mvaT (MvaT), Pseudomonas aeruginosa

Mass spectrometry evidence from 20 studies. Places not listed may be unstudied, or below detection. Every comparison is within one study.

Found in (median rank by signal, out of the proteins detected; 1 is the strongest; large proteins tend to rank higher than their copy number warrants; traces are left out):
- cultured cells: rank 82 of 2700 (16 studies, middle half 43 to 110)
- cultured cells (Pseudomonas aeruginosa with Pseudomonas phage phiKZ): rank 160 of 3000 (2 studies, 85 to 230)
- intracellular in epithelial cells (Pseudomonas aeruginosa with Homo sapiens): rank 200 of 4200 (1 study)
- cultured cells (Pseudomonas aeruginosa with Pseudomonas phage WCHPA-P1): rank 1100 of 3400 (1 study)

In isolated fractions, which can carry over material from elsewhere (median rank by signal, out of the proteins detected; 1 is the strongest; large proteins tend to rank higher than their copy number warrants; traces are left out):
- cultured cells, soluble fraction: rank 130 of 2200 (1 study)
- cultured cells, extracellular vesicles: rank 200 of 1800 (1 study)

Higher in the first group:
- 10 µM D3 vs DMSO — Pseudomonas aeruginosa PAO1 cells — 2.2× (n=4)

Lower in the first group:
- nutrient-replete growth vs 48 h nitrogen starvation — Pseudomonas aeruginosa UCBPP-PA14 cells in MOPS minimal medium — 3× (n=4)